Title: ZW10 (Centromere/kinetochore protein zw10 homolog) in Arabidopsis thaliana

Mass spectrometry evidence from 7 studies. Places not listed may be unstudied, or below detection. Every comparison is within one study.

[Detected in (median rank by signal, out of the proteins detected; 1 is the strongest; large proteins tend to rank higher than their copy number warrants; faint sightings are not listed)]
• seed	#3100 of 7800 (1 study)
• seedling	#2800 of 4800 (2 studies, 2500 to 3200)
• root	#4300 of 7600 (3 studies, 3300 to 4800)

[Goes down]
• imbibed (48 h) vs after-ripened seeds, monosomal fraction [seeds of Arabidopsis thaliana accession Cvi-0]: 2.1× (n=3)